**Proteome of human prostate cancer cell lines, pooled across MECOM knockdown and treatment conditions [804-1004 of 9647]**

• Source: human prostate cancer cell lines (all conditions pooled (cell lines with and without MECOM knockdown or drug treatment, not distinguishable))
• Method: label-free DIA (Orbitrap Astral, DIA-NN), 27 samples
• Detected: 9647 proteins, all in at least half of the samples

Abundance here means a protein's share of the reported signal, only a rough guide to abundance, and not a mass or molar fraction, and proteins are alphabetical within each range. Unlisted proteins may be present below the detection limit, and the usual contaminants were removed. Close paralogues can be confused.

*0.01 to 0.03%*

| gene name | protein |
| --- | --- |
| ABHD10 | Palmitoyl-protein thioesterase ABHD10, mitochondrial |
| ACADVL | Very long-chain specific acyl-CoA dehydrogenase, mitochondrial |
| ACIN1 | Apoptotic chromatin condensation inducer in the nucleus |
| ACOT1 | Acyl-coenzyme A thioesterase 1 |
| ACTR3 | Actin-related protein 3 |
| AHNAK | Neuroblast differentiation-associated protein AHNAK |
| AIMP2 | Aminoacyl tRNA synthase complex-interacting multifunctional protein 2 |
| AK4 | Adenylate kinase 4, mitochondrial |
| AP2B1 | AP-2 complex subunit beta |
| ARCN1 | Coatomer subunit delta |
| ARL3 | ADP-ribosylation factor-like protein 3 |
| ARL6IP5 | PRA1 family protein 3 |
| ASF1B | Histone chaperone ASF1B |
| ATAD3A | ATPase family AAA domain-containing protein 3A |
| ATP5PD | ATP synthase peripheral stalk subunit d, mitochondrial |
| ATP6V1B2 | V-type proton ATPase subunit B, brain isoform |
| ATP6V1G1 | V-type proton ATPase subunit G 1 |
| BAG6 | Large proline-rich protein BAG6 |
| BLMH | Bleomycin hydrolase |
| BRIX1 | Ribosome biogenesis protein BRX1 homolog |
| BZW1 | eIF5-mimic protein 2 |
| CBX5 | Chromobox protein homolog 5 |
| CEP85L | Centrosomal protein of 85 kDa-like |
| CHCHD3 | MICOS complex subunit MIC19 |
| CHD4 | Chromodomain-helicase-DNA-binding protein 4 |
| CHMP5 | Charged multivesicular body protein 5 |
| CKAP4 | Cytoskeleton-associated protein 4 |
| CNN2 | Calponin-2 |
| COLGALT1 | Procollagen galactosyltransferase 1 |
| COPB1 | Coatomer subunit beta |
| CORO1B | Coronin-1B |
| CPSF6 | Cleavage and polyadenylation specificity factor subunit 6 |
| CRK | Adapter molecule crk |
| CSDE1 | Cold shock domain-containing protein E1 |
| CSNK2B | Casein kinase II subunit beta |
| CSTB | Cystatin-B |
| CUTA | Protein CutA |
| DARS1 | Aspartate--tRNA ligase, cytoplasmic |
| DARS2 | Aspartate--tRNA ligase, mitochondrial |
| DCTN2 | Dynactin subunit 2 |
| DDB1 | DNA damage-binding protein 1 |
| DDX39A | ATP-dependent RNA helicase DDX39A |
| DDX46 | Probable ATP-dependent RNA helicase DDX46 |
| DKC1 | H/ACA ribonucleoprotein complex subunit DKC1 |
| DNAJA1 | DnaJ homolog subfamily A member 1 |
| DNAJC8 | DnaJ homolog subfamily C member 8 |
| DNAJC9 | DnaJ homolog subfamily C member 9 |
| DYNC1H1 | Cytoplasmic dynein 1 heavy chain 1 |
| EDF1 | Endothelial differentiation-related factor 1 |
| EFTUD2 | 116 kDa U5 small nuclear ribonucleoprotein component |
| EIF2A | Eukaryotic translation initiation factor 2A |
| EIF2S2 | Eukaryotic translation initiation factor 2 subunit 2 |
| EIF3D | Eukaryotic translation initiation factor 3 subunit D |
| EIF3G | Eukaryotic translation initiation factor 3 subunit G |
| EIF3I | Eukaryotic translation initiation factor 3 subunit I |
| EIF3K | Eukaryotic translation initiation factor 3 subunit K |
| EIF4E | Eukaryotic translation initiation factor 4E |
| EIF4G2 | Eukaryotic translation initiation factor 4 gamma 2 |
| EIF5 | Eukaryotic translation initiation factor 5 |
| ELOC | Elongin-C |
| EMD | Emerin |
| ENO2 | Gamma-enolase |
| ERH | Enhancer of rudimentary homolog |
| ERLIN2 | Erlin-2 |
| ERP44 | Endoplasmic reticulum resident protein 44 |
| FARSA | Phenylalanine--tRNA ligase alpha subunit |
| FKBP10 | Peptidyl-prolyl cis-trans isomerase FKBP10 |
| FUBP3 | Far upstream element-binding protein 3 |
| GAR1 | H/ACA ribonucleoprotein complex subunit 1 |
| GET3 | ATPase GET3 |
| GFM1 | Elongation factor G, mitochondrial |
| GFUS | GDP-L-fucose synthase |
| GLRX3 | Glutaredoxin-3 |
| GLRX5 | Glutaredoxin-related protein 5, mitochondrial |
| GMPPB | Mannose-1-phosphate guanylyltransferase catalytic subunit beta |
| GNAI3 | Guanine nucleotide-binding protein G(i) subunit alpha-3 |
| GNL3 | Guanine nucleotide-binding protein-like 3 |
| GRHPR | Glyoxylate reductase/hydroxypyruvate reductase |
| GRSF1 | G-rich sequence factor 1 |
| GSPT1 | Eukaryotic peptide chain release factor GTP-binding subunit ERF3A |
| HAT1 | Histone acetyltransferase type B catalytic subunit |
| HCFC1 | Host cell factor 1 |
| HIBADH | 3-hydroxyisobutyrate dehydrogenase, mitochondrial |
| HMGN1 | Non-histone chromosomal protein HMG-14 |
| HNRNPH2 | Heterogeneous nuclear ribonucleoprotein H2 |
| HNRNPUL1 | Heterogeneous nuclear ribonucleoprotein U-like protein 1 |
| HRAS | GTPase HRas |
| HSPA4L | Heat shock 70 kDa protein 4L |
| HSPA6 | Heat shock 70 kDa protein 6 |
| IDI1 | Isopentenyl-diphosphate Delta-isomerase 1 |
| IPO7 | Importin-7 |
| JUP | Junction plakoglobin |
| KARS1 | Lysine--tRNA ligase |
| KIF5B | Kinesin-1 heavy chain |
| KPNA3 | Importin subunit alpha-4 |
| LAMP1 | Lysosome-associated membrane glycoprotein 1 |
| LAMP2 | Lysosome-associated membrane glycoprotein 2 |
| LARS1 | Leucine--tRNA ligase, cytoplasmic |
| LMAN1 | Protein ERGIC-53 |
| LMAN2 | Vesicular integral-membrane protein VIP36 |
| LONP1 | Lon protease homolog, mitochondrial |
| LRRC47 | Leucine-rich repeat-containing protein 47 |
| LSM7 | U6 snRNA-associated Sm-like protein LSm7 |
| MANF | Mesencephalic astrocyte-derived neurotrophic factor |
| MAP2K2 | Dual specificity mitogen-activated protein kinase kinase 2 |
| MAT2B | Methionine adenosyltransferase 2 subunit beta |
| MCM6 | DNA replication licensing factor MCM6 |
| MLEC | Malectin |
| MOB1B | MOB kinase activator 1B |
| MRPL45 | Large ribosomal subunit protein mL45 |
| MTA2 | Metastasis-associated protein MTA2 |
| MTHFD2 | Bifunctional methylenetetrahydrofolate dehydrogenase/cyclohydrolase, mitochondrial |
| MYL3 | Myosin light chain 3 |
| NAA15 | N-alpha-acetyltransferase 15, NatA auxiliary subunit |
| NDUFA4 | Cytochrome c oxidase subunit NDUFA4 |
| NDUFS7 | NADH dehydrogenase [ubiquinone] iron-sulfur protein 7, mitochondrial |
| NSF | Vesicle-fusing ATPase |
| NTMT1 | N-terminal Xaa-Pro-Lys N-methyltransferase 1 |
| NUMA1 | Nuclear mitotic apparatus protein 1 |
| NUP210 | Nuclear pore membrane glycoprotein 210 |
| OCIAD1 | OCIA domain-containing protein 1 |
| OXCT1 | Succinyl-CoA:3-ketoacid coenzyme A transferase 1, mitochondrial |
| PABPC4 | Polyadenylate-binding protein 4 |
| PACSIN2 | Protein kinase C and casein kinase substrate in neurons protein 2 |
| PAK2 | Serine/threonine-protein kinase PAK 2 |
| PCK2 | Phosphoenolpyruvate carboxykinase [GTP], mitochondrial |
| PDHA1 | Pyruvate dehydrogenase E1 component subunit alpha, somatic form, mitochondrial |
| PES1 | Pescadillo homolog |
| PFKFB2 | 6-phosphofructo-2-kinase/fructose-2,6-bisphosphatase 2 |
| PGRMC2 | Membrane-associated progesterone receptor component 2 |
| PIK3R1 | Phosphatidylinositol 3-kinase regulatory subunit alpha |
| PLS3 | Plastin-3 |
| PNPT1 | Polyribonucleotide nucleotidyltransferase 1, mitochondrial |
| PPAT | Amidophosphoribosyltransferase |
| PPIH | Peptidyl-prolyl cis-trans isomerase H |
| PPP3CA | Protein phosphatase 3 catalytic subunit alpha |
| PRKAR2A | cAMP-dependent protein kinase type II-alpha regulatory subunit |
| PRPF8 | Pre-mRNA-processing-splicing factor 8 |
| PRPSAP2 | Phosphoribosyl pyrophosphate synthase-associated protein 2 |
| PSMB3 | Proteasome subunit beta type-3 |
| PSMB7 | Proteasome subunit beta type-7 |
| PSMD1 | 26S proteasome non-ATPase regulatory subunit 1 |
| PSMD11 | 26S proteasome non-ATPase regulatory subunit 11 |
| PSMD5 | 26S proteasome non-ATPase regulatory subunit 5 |
| PSMD8 | 26S proteasome non-ATPase regulatory subunit 8 |
| PSMD9 | 26S proteasome non-ATPase regulatory subunit 9 |
| PSME2 | Proteasome activator complex subunit 2 |
| PTPA | Serine/threonine-protein phosphatase 2A activator |
| QARS1 | Glutamine--tRNA ligase |
| RAB18 | Ras-related protein Rab-18 |
| RAB2A | Ras-related protein Rab-2A |
| RAB35 | Ras-related protein Rab-35 |
| RALB | Ras-related protein Ral-B |
| RBM25 | RNA-binding protein 25 |
| RBM4 | RNA-binding protein 4 |
| RER1 | Protein RER1 |
| RNH1 | Ribonuclease inhibitor |
| RPL36A | Large ribosomal subunit protein eL42 |
| RRM1 | Ribonucleoside-diphosphate reductase large subunit |
| SCO1 | Protein SCO1 homolog, mitochondrial |
| SDHA | Succinate dehydrogenase [ubiquinone] flavoprotein subunit, mitochondrial |
| SEC11A | Signal peptidase complex catalytic subunit SEC11A |
| SEC61B | Protein transport protein Sec61 subunit beta |
| SEPTIN2 | Septin-2 |
| SF3A1 | Splicing factor 3A subunit 1 |
| SLC25A13 | Electrogenic aspartate/glutamate antiporter SLC25A13, mitochondrial |
| SLC7A5 | Large neutral amino acids transporter small subunit 1 |
| SMC1A | Structural maintenance of chromosomes protein 1A |
| SNRNP200 | U5 small nuclear ribonucleoprotein 200 kDa helicase |
| SNRPB2 | U2 small nuclear ribonucleoprotein B'' |
| SRRT | Serrate RNA effector molecule homolog |
| SRSF10 | Serine/arginine-rich splicing factor 10 |
| SRSF11 | Serine/arginine-rich splicing factor 11 |
| SUCLG2 | Succinate--CoA ligase [GDP-forming] subunit beta, mitochondrial |
| SUGT1 | Protein SGT1 homolog |
| SYPL1 | Synaptophysin-like protein 1 |
| TCOF1 | Treacle protein |
| TECR | Very-long-chain enoyl-CoA reductase |
| TMX1 | Thioredoxin-related transmembrane protein 1 |
| TOMM70 | Mitochondrial import receptor subunit TOM70 |
| TOP2B | DNA topoisomerase 2-beta |
| TPD52L2 | Tumor protein D54 |
| TPP2 | Tripeptidyl-peptidase 2 |
| TPR | Nucleoprotein TPR |
| TRA2A | Transformer-2 protein homolog alpha |
| TTLL12 | Tubulin--tyrosine ligase-like protein 12 |
| TUBGCP2 | Gamma-tubulin complex component 2 |
| TWF1 | Twinfilin-1 |
| TXNDC12 | Thioredoxin domain-containing protein 12 |
| U2AF2 | Splicing factor U2AF 65 kDa subunit |
| UCHL3 | Ubiquitin carboxyl-terminal hydrolase isozyme L3 |
| UFD1 | Ubiquitin recognition factor in ER-associated degradation protein 1 |
| UQCRQ | Cytochrome b-c1 complex subunit 8 |
| VAV2 | Guanine nucleotide exchange factor VAV2 |
| VIRMA | Protein virilizer homolog |
| VPS26A | Vacuolar protein sorting-associated protein 26A |
| VPS29 | Vacuolar protein sorting-associated protein 29 |
| WDR12 | Ribosome biogenesis protein WDR12 |
| YWHAH | 14-3-3 protein eta |
| ZC3H6 | Zinc finger CCCH domain-containing protein 6 |
| ZNF207 | BUB3-interacting and GLEBS motif-containing protein ZNF207 |